Tb927.6.740, ATP-dependent DEAH-box RNA helicase, putative in Trypanosoma brucei

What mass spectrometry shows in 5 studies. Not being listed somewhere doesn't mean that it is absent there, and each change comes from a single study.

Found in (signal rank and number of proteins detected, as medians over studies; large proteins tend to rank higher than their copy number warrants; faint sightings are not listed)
cultured cells; no. 1900 of 3600 (3 studies, 460 to 2100)
bloodstream form; no. 2300 of 3900 (1 study)

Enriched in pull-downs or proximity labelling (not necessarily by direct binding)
mNeonGreen-trap pull-downs from cryomilled procyclic Trypanosoma brucei cells | XRNA-mNeonGreen pull-down vs untagged wild-type cells | quantified only in XRNA bait (n=4)